Title: LETM1 – Mitochondrial proton/calcium exchanger protein in Gallus gallus

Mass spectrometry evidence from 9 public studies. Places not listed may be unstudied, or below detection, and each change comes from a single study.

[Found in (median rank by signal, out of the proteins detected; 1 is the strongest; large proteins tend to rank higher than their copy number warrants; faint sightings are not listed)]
• brain	#670 of 6300 (1 study)
• DF-1 cells	#580 of 2800 (1 study)
• DF-1 cells (Gallus gallus with Infectious bursal disease virus)	#660 of 2900 (1 study)
• midbrain	#990 of 5800 (1 study)
• DT40 cells	#950 of 5100 (2 studies, 630 to 1300)
• embryonic fibroblasts	#950 of 2300 (1 study)
• chondrogenic micromass culture	#1600 of 5900 (1 study)
• liver	#1500 of 5300 (1 study)

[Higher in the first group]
• chondrogenic micromass cultures from chicken embryonic limb bud chondroprogenitor cells; day 15 vs day 1 of chondrogenic culture: 1.9x (n=3)

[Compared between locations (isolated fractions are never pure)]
• Gallus gallus embryo cells; migrasomes (trypsin) vs cell body: 2.1x higher (n=2)